== CLCC1 Chloride channel CLIC-like protein 1 in Felis catus ==

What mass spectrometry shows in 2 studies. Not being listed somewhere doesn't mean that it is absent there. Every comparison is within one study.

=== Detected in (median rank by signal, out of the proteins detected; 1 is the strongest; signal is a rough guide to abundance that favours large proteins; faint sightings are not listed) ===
* renal cortex | #1200 of 2600 (1 study)
* renal medulla | #1500 of 2400 (1 study)
* oocytes | #1800 of 3200 (1 study)